## Proteome of phosphate-starved Arabidopsis thaliana seedling roots [1-438 of 6575]

Arabidopsis thaliana seedlings were grown for 5 days on medium with only 20 µM phosphate and then kept in that medium for one more hour before roots were harvested. Under low phosphate, roots induce high-affinity phosphate transporters of the PHT1 family and enzymes that recycle phosphate from internal stores.

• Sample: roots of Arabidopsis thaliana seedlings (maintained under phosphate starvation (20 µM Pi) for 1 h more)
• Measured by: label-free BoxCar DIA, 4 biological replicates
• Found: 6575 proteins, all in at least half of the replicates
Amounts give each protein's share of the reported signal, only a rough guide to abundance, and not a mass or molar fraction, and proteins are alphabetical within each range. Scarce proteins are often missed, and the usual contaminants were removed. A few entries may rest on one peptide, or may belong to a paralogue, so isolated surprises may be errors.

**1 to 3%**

| gene | description |
| --- | --- |
| ANN1 | Annexin D1 |
| At1g07920 | Elongation factor 1-alpha |
| BGLU21 | Beta-glucosidase 21 |
| GDH2 | Glutamate dehydrogenase 2 |
| MS1 | 5-methyltetrahydropteroyltriglutamate--homocysteine methyltransferase 1 |

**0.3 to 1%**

| symbol | protein name |
| --- | --- |
| AAC1 | ADP,ATP carrier protein 1, mitochondrial |
| AAC2 | ADP,ATP carrier protein 2, mitochondrial |
| At1g04040 | At1g04040/F21M11_2 |
| At2g21870 | Probable ATP synthase 24 kDa subunit, mitochondrial |
| At4g15390 | HSR201 like protein |
| At4g33720 | Pathogenesis-related protein 1 |
| AT5G26260.1 |  |
| BGLU22 | Beta-glucosidase 22 |
| BGLU23 | Beta-glucosidase 23 |
| CYP18-4 | Peptidyl-prolyl cis-trans isomerase CYP18-4 |
| DOX1 | Alpha-dioxygenase 1 |
| EIF4A1 | Eukaryotic initiation factor 4A-1 |
| ENO2 | Bifunctional enolase 2/transcriptional activator |
| FBA8 | Fructose-bisphosphate aldolase 8, cytosolic |
| GAPC2 | Glyceraldehyde-3-phosphate dehydrogenase GAPC2, cytosolic |
| GLL22 | GDSL esterase/lipase 22 |
| GSTF10 | Glutathione S-transferase F10 |
| GSTF3 | Glutathione S-transferase F3 |
| GSTF9 | Glutathione S-transferase F9 |
| HEL | Hevein-like preproprotein |
| HIR3 | Hypersensitive-induced response protein 3 |
| JAL34 | Jacalin-related lectin 34 |
| MDH1 | Malate dehydrogenase 1, cytoplasmic |
| MPPbeta | Probable mitochondrial-processing peptidase subunit beta, mitochondrial |
| NDPK3 | Nucleoside diphosphate kinase III, chloroplastic/mitochondrial |
| NMT2 | Phosphoethanolamine N-methyltransferase 2 |
| PGDH1 | D-3-phosphoglycerate dehydrogenase 1, chloroplastic |
| PHT1-1/PHT1-2 | Inorganic phosphate transporter 1-1 |
| PLAT2 | PLAT domain-containing protein 2 |
| PPC3 | Phosphoenolpyruvate carboxylase 3 |
| RPL34A | Large ribosomal subunit protein eL34z |
| RPL9B | Large ribosomal subunit protein uL6z/uL6y |
| RPS13A | Small ribosomal subunit protein uS15z |
| RPS4B | Small ribosomal subunit protein eS4y |
| RPS9B | Small ribosomal subunit protein uS4z |
| TIM | Triosephosphate isomerase, chloroplastic |
| VHA-A | V-type proton ATPase catalytic subunit A |

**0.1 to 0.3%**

| gene | description |
| --- | --- |
| ACO1 | Aconitate hydratase 1 |
| ACO2 | 1-aminocyclopropane-1-carboxylate oxidase 2 |
| ACT8 | Actin-8 |
| ADH1 | Alcohol dehydrogenase class-P |
| AGP31 | Non-classical arabinogalactan protein 31 |
| ALAAT1 | Alanine aminotransferase 1, mitochondrial |
| ANN2 | Annexin D2 |
| ANN4 | Annexin D4 |
| APX1 | L-ascorbate peroxidase 1, cytosolic |
| ARGAH2 | Arginase 2, chloroplastic/mitochondrial |
| AT1G03230.1 |  |
| At1g04820 | Tubulin alpha-2/alpha-4 chain |
| At1g24360 | 3-oxoacyl-[acyl-carrier-protein] reductase, chloroplastic |
| At1g29880 | Glycine--tRNA ligase, mitochondrial 1 |
| At1g56190 | Phosphoglycerate kinase 2, chloroplastic |
| At1g78850 | EP1-like glycoprotein 3 |
| At2g21160 | Translocon-associated protein subunit alpha |
| At2g31390 | Probable fructokinase-1 |
| At2g44790 | Uclacyanin-2 |
| At3g13930 | Dihydrolipoyllysine-residue acetyltransferase component 2 of pyruvate dehydrogenase complex, mitochondrial |
| At3g54400 | Peptidase A1 domain-containing protein |
| At3g55410 | 2-oxoglutarate dehydrogenase, E1 subunit-like protein |
| At4g20830 | Berberine bridge enzyme-like 19 |
| At4g33360 | Uncharacterized protein At4g33360 |
| At4g34450 | Coatomer subunit gamma |
| At5g07030 | Peptidase A1 domain-containing protein |
| At5g08670/At5g08680/At5g08690 | ATP synthase subunit beta-1, mitochondrial |
| At5g10160 | 3-hydroxyacyl-[acyl-carrier-protein] dehydratase |
| At5g11200 | RNA helicase |
| At5g19110 | Eukaryotic aspartyl protease family protein |
| At5g23840 | MD-2-related lipid-recognition domain-containing protein |
| At5g26280 | AT5g26280/T19G15_130 |
| At5g47360 | Pentatricopeptide repeat-containing protein At5g47360 |
| AT5G57960.1 |  |
| AT5G58630.1 |  |
| ATPA | ATP synthase subunit alpha, mitochondrial |
| ATPC | ATP synthase subunit gamma, mitochondrial |
| ATTI2 | Defensin-like protein 193 |
| BIP1 | Heat shock 70 kDa protein BIP1 |
| CAC2 | Biotin carboxylase, chloroplastic |
| CHI-B | Basic endochitinase B |
| CPN60 | Chaperonin CPN60, mitochondrial |
| CRT1 | Calreticulin-1 |
| CTIMC | Triosephosphate isomerase, cytosolic |
| CYP19-2 | Peptidyl-prolyl cis-trans isomerase CYP19-2 |
| ELF5A-2 | Eukaryotic translation initiation factor 5A-2 |
| FBA1 | Fructose-bisphosphate aldolase 1, chloroplastic |
| FBA3 | Fructose-bisphosphate aldolase 3, chloroplastic |
| FBA6 | Fructose-bisphosphate aldolase 6, cytosolic |
| FLA7 | Fasciclin-like arabinogalactan protein 7 |
| GAD1 | Glutamate decarboxylase 1 |
| GAPCP2 | Glyceraldehyde-3-phosphate dehydrogenase GAPCP2, chloroplastic |
| GLL23 | Inactive GDSL esterase/lipase-like protein 23 |
| GLX1 | Lactoylglutathione lyase GLX1 |
| GRF10 | 14-3-3-like protein GF14 epsilon |
| GRF4 | 14-3-3-like protein GF14 phi |
| GSTF2 | Glutathione S-transferase F2 |
| H2B | Histone H2B.6 |
| HSP70-1 | Heat shock 70 kDa protein 1 |
| HSP70-10 | Heat shock 70 kDa protein 10, mitochondrial |
| HSP90-7 | Endoplasmin homolog |
| IIL1 | 3-isopropylmalate dehydratase large subunit, chloroplastic |
| JAL41 | Jacalin-related lectin 41 |
| KAB1 | Probable voltage-gated potassium channel subunit beta |
| LOS1 | Elongation factor 2 |
| MDAR5 | Monodehydroascorbate reductase, chloroplastic/mitochondrial |
| MED17 | Mediator of RNA polymerase II transcription subunit 17 |
| METK4 | S-adenosylmethionine synthase 4 |
| MFP2 | Peroxisomal fatty acid beta-oxidation multifunctional protein MFP2 |
| MLP328 | MLP-like protein 328 |
| MOD1 | Enoyl-[acyl-carrier-protein] reductase [NADH], chloroplastic |
| MPT3 | Mitochondrial phosphate carrier protein 3, mitochondrial |
| NAI2 | TSA1-like protein |
| NDK1 | Nucleoside diphosphate kinase 1 |
| NSP1 | Thiohydroximate-O-sulfate sulfur/sulfate-lyase (nitrile-forming) NSP1 |
| NSP3 | Thiohydroximate-O-sulfate sulfur/sulfate-lyase (nitrile-forming) NSP3 |
| OSM34 | Osmotin-like protein OSM34 |
| PATL2 | Patellin-2 |
| PDIL1-1 | Protein disulfide isomerase-like 1-1 |
| PER32 | Peroxidase 32 |
| PER37 | Peroxidase 37 |
| PER39 | Peroxidase 39 |
| PER44 | Peroxidase 44 |
| PER45 | Peroxidase 45 |
| PER69 | Peroxidase 69 |
| PGK3 | Phosphoglycerate kinase 3, cytosolic |
| PLP1 | Patatin-like protein 1 |
| PME18 | Pectinesterase/pectinesterase inhibitor 18 |
| PSAT1 | Phosphoserine aminotransferase 1, chloroplastic |
| PUMP1 | Mitochondrial uncoupling protein 1 |
| RALF23/RALFL33 | Rapid alkalinization factor 23 |
| RAN1 | GTP-binding nuclear protein Ran-1 |
| rbcL | Ribulose bisphosphate carboxylase large chain |
| RBCS-3B/RBCS-2B | Ribulose bisphosphate carboxylase small subunit 3B, chloroplastic |
| RBG8 | Glycine-rich RNA-binding protein 8 |
| RGP1 | UDP-arabinopyranose mutase 1 |
| RPL15A/RPL15B | Large ribosomal subunit protein eL15z |
| RPL18AB | Large ribosomal subunit protein eL20y |
| RPL27B | Large ribosomal subunit protein eL27y |
| RPL6C/RPL6B | Large ribosomal subunit protein eL6x |
| RPL7AA | Large ribosomal subunit protein eL8z |
| RPL8A | Large ribosomal subunit protein uL2z |
| RPS10C | Small ribosomal subunit protein eS10x |
| RPS15AA | Small ribosomal subunit protein uS8z/uS8w |
| RPS16A | Small ribosomal subunit protein uS9z |
| RPS16B | Small ribosomal subunit protein uS9y |
| RPS18A | Small ribosomal subunit protein uS13z/uS13y/uS13x |
| RPS19B | Small ribosomal subunit protein eS19y |
| RPS24A | Small ribosomal subunit protein eS24z |
| RPS26B | Small ribosomal subunit protein eS26z |
| RPS27A/RPS27B | Small ribosomal subunit protein eS27z |
| RPS3A | Small ribosomal subunit protein uS3z |
| RPS5A | Small ribosomal subunit protein uS7z |
| RPS6B | Small ribosomal subunit protein eS6y |
| RPS8A | Small ribosomal subunit protein eS8z |
| RPSaA | Small ribosomal subunit protein uS2z |
| SAHH1 | Adenosylhomocysteinase 1 |
| SAM1 | S-adenosylmethionine synthase 1 |
| SCPL49 | Serine carboxypeptidase-like 49 |
| SIR | Assimilatory sulfite reductase (ferredoxin), chloroplastic |
| SUS4 | Sucrose synthase 4 |
| TCTP1 | Translationally-controlled tumor protein 1 |
| TEB | Protein TEEBE |
| TGG4 | Myrosinase 4 |
| TGG5 | Myrosinase 5 |
| TIP1-2 | Aquaporin TIP1-2 |
| TIP2-1 | Aquaporin TIP2-1 |
| TPP2 | Tripeptidyl-peptidase 2 |
| TSN1 | Ribonuclease TUDOR 1 |
| TUBB8 | Tubulin beta-8 chain |
| TUBB9 | Tubulin beta-9 chain |
| TUFA | Elongation factor Tu, mitochondrial |
| VDAC1 | Mitochondrial outer membrane protein porin 1 |
| VHA-B3 | V-type proton ATPase subunit B3 |
| VHA-C | V-type proton ATPase subunit C |
| VSR3 | Vacuolar-sorting receptor 3 |

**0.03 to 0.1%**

| symbol | description |
| --- | --- |
| AATP2 | ADP,ATP carrier protein 2, chloroplastic |
| ABCG36 | ABC transporter G family member 36 |
| ABCG41 | ABC transporter G family member 41 |
| ACA8 | Calcium-transporting ATPase 8, plasma membrane-type |
| ACCT2 | Acetyl-CoA acetyltransferase 2 |
| ACLB-2 | ATP-citrate synthase beta chain protein 2 |
| ACR12 | ACT domain-containing protein ACR12 |
| ACT11 | Actin-11 |
| ACX1 | Peroxisomal acyl-coenzyme A oxidase 1 |
| ACX3 | Acyl-coenzyme A oxidase 3, peroxisomal |
| ADH2 | Alcohol dehydrogenase class-3 |
| ADK1 | Adenosine kinase 1 |
| ADK2 | Adenosine kinase 2 |
| AGAL3 | Alpha-galactosidase 3 |
| AHA1 | ATPase 1, plasma membrane-type |
| AIM1 | Peroxisomal fatty acid beta-oxidation multifunctional protein AIM1 |
| ALDH12A1 | Delta-1-pyrroline-5-carboxylate dehydrogenase 12A1, mitochondrial |
| ALDH2B4 | Aldehyde dehydrogenase family 2 member B4, mitochondrial |
| ALDH7B4 | Aldehyde dehydrogenase family 7 member B4 |
| AOC4 | Allene oxide cyclase 4, chloroplastic |
| APM1 | Aminopeptidase M1 |
| ASP2 | Aspartate aminotransferase, cytoplasmic isozyme 1 |
| ASP3 | Aspartate aminotransferase 3, chloroplastic |
| ASP4 | Aspartate aminotransferase, cytoplasmic isozyme 2 |
| ASP5 | Aspartate aminotransferase, chloroplastic |
| AT1G05240.1 |  |
| At1g07660 | Histone H4 |
| At1g07750 | AT1G07750 protein |
| At1g08880/At1g54690 | Probable histone H2AXa |
| At1g09640 | Probable elongation factor 1-gamma 1 |
| At1g13370 | Histone H3-like 1 |
| At1g14620 | Large ribosomal subunit protein mL46 |
| At1g22410 | Phospho-2-dehydro-3-deoxyheptonate aldolase |
| At1g23190 | Probable phosphoglucomutase, cytoplasmic 1 |
| At1g30230 | Elongation factor 1-delta 1 |
| At1g41830 | AT1G41830 protein |
| At1g52360 | Coatomer subunit beta'-2 |
| At1g53240 | Malate dehydrogenase 1, mitochondrial |
| At1g57720 | Probable elongation factor 1-gamma 2 |
| At1g58270 | Expressed protein |
| At1g62020 | Coatomer subunit alpha-1 |
| At1g65820 | Glutathione S-transferase 3, mitochondrial |
| At1g70730 | Probable phosphoglucomutase, cytoplasmic 2 |
| AT1G70770.1 |  |
| At2g18690 | Transmembrane protein |
| At2g20360 | NADH dehydrogenase [ubiquinone] 1 alpha subcomplex subunit 9, mitochondrial |
| At2g20420 | Succinate--CoA ligase [ADP-forming] subunit beta, mitochondrial |
| At2g21250 | NAD(P)-linked oxidoreductase superfamily protein |
| At2g32520 | Alpha/beta-Hydrolases superfamily protein |
| At2g34250 | AT2G34250 protein |
| AT2G34430.1 |  |
| At2g47380/At3g62400 | Probable cytochrome c oxidase subunit 5C-1 |
| At3g11710 | Lysine--tRNA ligase, cytoplasmic |
| At3g20370 | TRAF-like family protein |
| At3g24170 | Glutathione reductase, cytosolic |
| At3g47520 | Malate dehydrogenase, chloroplastic |
| At3g52470 | (thale cress) hypothetical protein |
| At3g52990 | Pyruvate kinase |
| AT3G53990.1 |  |
| AT4G14420.1 |  |
| At4g15610 | CASP-like protein 1D1 |
| At4g16260 | Probable glucan endo-1,3-beta-glucosidase At4g16260 |
| At4g19880 | Uncharacterized protein At4g19880 |
| At4g20440 | Small nuclear ribonucleoprotein-associated protein |
| At4g23590 | Probable aminotransferase TAT4 |
| At4g24830 | Argininosuccinate synthase, chloroplastic |
| At4g26910 | Dihydrolipoyllysine-residue succinyltransferase component of 2-oxoglutarate dehydrogenase complex 2, mitochondrial |
| At4g33120 | Uncharacterized protein |
| At5g12940 | Leucine-rich repeat-containing N-terminal plant-type domain-containing protein |
| AT5G13420.1 |  |
| At5g15320 | ATP synthase E chain |
| AT5G19770.1 |  |
| AT5G19820.1 |  |
| At5g23830 | MD-2-related lipid-recognition domain-containing protein |
| At5g26710 | Glutamate--tRNA ligase, cytoplasmic |
| At5g38940 | Germin-like protein subfamily 1 member 11 |
| AT5G44020.1 |  |
| At5g44380 | Berberine bridge enzyme-like 24 |
| At5g56260 | Putative 4-hydroxy-4-methyl-2-oxoglutarate aldolase 3 |
| At5g61310 | Probable cytochrome c oxidase subunit 5C-3 |
| ATP4 | ATP synthase protein MI25 |
| ATS3A | Embryo-specific protein ATS3A |
| AVP1 | Pyrophosphate-energized vacuolar membrane proton pump 1 |
| BAG7 | BAG family molecular chaperone regulator 7 |
| BCAT3 | Branched-chain-amino-acid aminotransferase 3, chloroplastic |
| BFRUCT3 | Acid beta-fructofuranosidase 3, vacuolar |
| BIP2 | Heat shock 70 kDa protein BIP2 |
| BXL7 | Probable beta-D-xylosidase 7 |
| CARB | Carbamoyl phosphate synthase arginine-specific large chain, chloroplastic |
| CAT2 | Catalase-2 |
| CCT1 | T-complex protein 1 subunit alpha |
| CDC48A | Cell division control protein 48 homolog A |
| CHC1 | Clathrin heavy chain 1 |
| CICDH | Cytosolic isocitrate dehydrogenase [NADP] |
| COX2 | Cytochrome c oxidase subunit 2 |
| CPN60B1 | Chaperonin 60 subunit beta 1, chloroplastic |
| CSE | Caffeoylshikimate esterase |
| CSY3 | Citrate synthase 3, peroxisomal |
| CWINV1 | Beta-fructofuranosidase, insoluble isoenzyme CWINV1 |
| CYCLASE1 | Cyclase-like protein 1 |
| CYP19-1 | Peptidyl-prolyl cis-trans isomerase CYP19-1 |
| CYP73A5 | Trans-cinnamate 4-monooxygenase |
| DAP | LL-diaminopimelate aminotransferase, chloroplastic |
| DHAD | Dihydroxy-acid dehydratase, chloroplastic |
| DIM | Delta(24)-sterol reductase |
| DIR20 | Dirigent protein 20 |
| DIR21/DIR17 | Dirigent protein 21 |
| DJ1A | Protein DJ-1 homolog A |
| DJ1E | DJ-1 protein homolog E |
| DRP1A | Phragmoplastin DRP1A |
| DTC | Mitochondrial dicarboxylate/tricarboxylate transporter DTC |
| ECA4 | Calcium-transporting ATPase 4, endoplasmic reticulum-type |
| EIF4A3 | Eukaryotic initiation factor 4A-III homolog |
| EMB1144 | Chorismate synthase, chloroplastic |
| ENO1 | Enolase 1, chloroplastic |
| ESM1 | GDSL esterase/lipase ESM1 |
| FAAH | Fatty acid amide hydrolase |
| FLA13 | Fasciclin-like arabinogalactan protein 13 |
| FOLD2 | Bifunctional protein FolD 2 |
| FPS2 | Farnesyl pyrophosphate synthase 2 |
| FUM1 | Fumarate hydratase 1, mitochondrial |
| G6PD3 | Glucose-6-phosphate 1-dehydrogenase 3, chloroplastic |
| GDH1 | Glutamate dehydrogenase 1 |
| GGP1 | Gamma-glutamyl peptidase 1 |
| GLN2 | Glutamine synthetase, chloroplastic/mitochondrial |
| GRF1 | 14-3-3-like protein GF14 chi |
| GRXS17 | Monothiol glutaredoxin-S17 |
| GSTF6 | Glutathione S-transferase F6 |
| GSTF8 | Glutathione S-transferase F8, chloroplastic |
| GSTU19 | Glutathione S-transferase U19 |
| GSTU20 | Glutathione S-transferase U20 |
| GSTU26 | Glutathione S-transferase U26 |
| HACL | 2-hydroxyacyl-CoA lyase |
| HPCA1 | Leucine-rich repeat receptor protein kinase HPCA1 |
| HSP70-15 | Heat shock 70 kDa protein 15 |
| HSP70-6 | Heat shock 70 kDa protein 6, chloroplastic |
| HSP90-4 | Heat shock protein 90-4 |
| HTR4 | Histone H3.3 |
| IBI1 | Aspartate--tRNA ligase 2, cytoplasmic |
| ICDH | Peroxisomal isocitrate dehydrogenase [NADP] |
| IGPS | Indole-3-glycerol phosphate synthase, chloroplastic |
| IMDH1 | 3-isopropylmalate dehydrogenase 1, chloroplastic |
| IPP2 | Isopentenyl-diphosphate Delta-isomerase II, chloroplastic |
| JAL33 | Jacalin-related lectin 33 |
| KTI4 | Kunitz trypsin inhibitor 4 |
| KTI5 | Kunitz trypsin inhibitor 5 |
| LACS4 | Long chain acyl-CoA synthetase 4 |
| LAS1 | Lanosterol synthase |
| LOX1 | Linoleate 9S-lipoxygenase 1 |
| LTP1 | Non-specific lipid-transfer protein 1 |
| LTP10 | Non-specific lipid-transfer protein 10 |
| MDAR2 | Monodehydroascorbate reductase 2 |
| METK3 | S-adenosylmethionine synthase 3 |
| ML3 | MD-2-related lipid-recognition protein 3 |
| MLP34 | MLP-like protein 34 |
| MMT1 | Methionine S-methyltransferase |
| MPPalpha1 | Probable mitochondrial-processing peptidase subunit alpha-1, mitochondrial |
| MS2 | 5-methyltetrahydropteroyltriglutamate--homocysteine methyltransferase 2 |
| NAD-ME2 | NAD-dependent malic enzyme 2, mitochondrial |
| NAD7 | NADH dehydrogenase [ubiquinone] iron-sulfur protein 2 |
| NADP-ME2 | NADP-dependent malic enzyme 2 |
| NADP-ME3 | NADP-dependent malic enzyme 3 |
| ND1 | NADH-ubiquinone oxidoreductase chain 1 |
| NIT1 | Nitrilase 1 |
| NIT3 | Nitrilase 3 |
| NRS/ER | Bifunctional dTDP-4-dehydrorhamnose 3,5-epimerase/dTDP-4-dehydrorhamnose reductase |
| OASA1 | Cysteine synthase 1 |
| OEP163 | Outer envelope pore protein 16-3, chloroplastic/mitochondrial |
| OXP1 | 5-oxoprolinase 1 |
| PAA1 | Proteasome subunit alpha type-6-A |
| PAD1 | Proteasome subunit alpha type-7-A |
| PBA1 | Proteasome subunit beta type-6 |
| PBB1 | Proteasome subunit beta type-7-A |
| PBP1 | PYK10-binding protein 1 |
| PCNA | Proliferating cellular nuclear antigen 1 |
| PDC1 | Pyruvate decarboxylase 1 |
| PDH2 | Pyruvate dehydrogenase E1 component subunit beta-1, mitochondrial |
| PDIL1-2 | Protein disulfide isomerase-like 1-2 |
| PDIL1-4 | Protein disulfide isomerase-like 1-4 |
| PDIL2-1 | Protein disulfide-isomerase like 2-1 |
| PDX11 | Pyridoxal 5'-phosphate synthase subunit PDX1.1 |
| PER3 | Peroxidase 3 |
| PER34 | Peroxidase 34 |
| PER57 | Peroxidase 57 |
| PFK3 | ATP-dependent 6-phosphofructokinase 3 |
| PFP-ALPHA1 | Pyrophosphate--fructose 6-phosphate 1-phosphotransferase subunit alpha 1 |
| PGI1 | Glucose-6-phosphate isomerase 1, chloroplastic |
| PGIC | Glucose-6-phosphate isomerase, cytosolic |
| PGM1 | 2,3-bisphosphoglycerate-independent phosphoglycerate mutase 1 |
| PGM2 | Probable 2,3-bisphosphoglycerate-independent phosphoglycerate mutase 2 |
| PIP2-4 | Probable aquaporin PIP2-4 |
| PLAT1 | PLAT domain-containing protein 1 |
| PLDALPHA1 | Phospholipase D alpha 1 |
| PME3 | Pectinesterase/pectinesterase inhibitor 3 |
| PPC1 | Phosphoenolpyruvate carboxylase 1 |
| PRF1 | Profilin-1 |
| PRXIIE | Peroxiredoxin-2E, chloroplastic |
| PYRE-F | Uridine 5'-monophosphate synthase |
| RABA1C | Ras-related protein RABA1c |
| RABE1C | Ras-related protein RABE1c |
| RABH1B | Ras-related protein RABH1b |
| RACK1A | Small ribosomal subunit protein RACK1z |
| RD21A | Cysteine proteinase RD21A |
| RD21B | Probable cysteine protease RD21B |
| RER4 | Protein RETICULATA-RELATED 4, chloroplastic |
| RFNR1 | Ferredoxin--NADP reductase, root isozyme 1, chloroplastic |
| RGP2 | UDP-arabinopyranose mutase 2 |
| RGP4 | Probable UDP-arabinopyranose mutase 4 |
| RH11 | DEAD-box ATP-dependent RNA helicase 11 |
| RPL10A | Large ribosomal subunit protein uL16z |
| RPL11A/RPL11B | Large ribosomal subunit protein uL5z |
| RPL13AA | Large ribosomal subunit protein uL13z |
| RPL14B | Large ribosomal subunit protein eL14y |
| RPL17A | Large ribosomal subunit protein uL22z |
| RPL21A | Large ribosomal subunit protein eL21z/eL21y |
| RPL23A | Large ribosomal subunit protein uL14x/uL14z/uL14y |
| RPL27AB/RPL27AC | Large ribosomal subunit protein uL15y |
| RPL27C | Large ribosomal subunit protein eL27x |
| RPL35B | Large ribosomal subunit protein uL29y |
| RPL4A | Large ribosomal subunit protein uL4z |
| RPL5A | Large ribosomal subunit protein uL18z |
| RPL9D | Large ribosomal subunit protein uL6x |
| RPN3A | 26S proteasome non-ATPase regulatory subunit 3 homolog A |
| RPP13L4 | Disease resistance RPP13-like protein 4 |
| RPP2A | Large ribosomal subunit protein P2z |
| RPS12A | Small ribosomal subunit protein eS12z |
| RPS15AD | Small ribosomal subunit protein uS8x |
| rps18 | Small ribosomal subunit protein bS18c |
| RPS24B | Small ribosomal subunit protein eS24y |
| RPS27AB/RPS27AC | Ubiquitin-ribosomal protein eS31y fusion protein |
| RPS2A/RPS2B | Small ribosomal subunit protein uS5z |
| RPS30A | Small ribosomal subunit protein eS30z/eS30y/eS30x |
| RPS7B | Small ribosomal subunit protein eS7y |
| RPT4B | 26S proteasome regulatory subunit S10B homolog B |
| RTNLB3 | Reticulon-like protein B3 |
| SDH | Sorbitol dehydrogenase |
| SDH1-1 | Succinate dehydrogenase [ubiquinone] flavoprotein subunit 1, mitochondrial |
| SDH7A | Succinate dehydrogenase subunit 7A, mitochondrial |
| SHM4 | Serine hydroxymethyltransferase 4 |
| SHM5 | Serine hydroxymethyltransferase 5 |
| SRC2 | Protein SRC2 homolog |
| SSU2 | 3-isopropylmalate dehydratase small subunit 2 |
| STP1 | Sugar transport protein 1 |
| SUS1 | Sucrose synthase 1 |
| SWEET16 | Bidirectional sugar transporter SWEET16 |
| THFS | Formate--tetrahydrofolate ligase |
| THRRS | Threonine--tRNA ligase, mitochondrial 1 |
| TKL-1 | Transketolase-1, chloroplastic |
| TMN12 | Transmembrane 9 superfamily member 12 |
| TRX5 | Thioredoxin H5 |
| TUBB5 | Tubulin beta-5 chain |
| UCR1-1/UCR1-2 | Cytochrome b-c1 complex subunit Rieske-1, mitochondrial |
| UGP1 | UTP--glucose-1-phosphate uridylyltransferase 1 |
| VEP1 | 3-oxo-Delta(4,5)-steroid 5-beta-reductase |
| VHA-a3 | V-type proton ATPase subunit a3 |
| VHA-d1 | V-type proton ATPase subunit d1 |
| VHA-H | V-type proton ATPase subunit H |
| VTC4 | Inositol-phosphate phosphatase |
| XYL1 | Alpha-xylosidase 1 |
| YchF1 | Obg-like ATPase 1 |

The top of the list has no photosynthetic proteins. It is led by beta-glucosidases typical of root endoplasmic reticulum bodies (BGLU21, BGLU22, BGLU23), glutathione S-transferases and glycolytic enzymes. The high-affinity phosphate transporter PHT1-1/PHT1-2 ranks among the more abundant proteins, in line with phosphate-starved roots.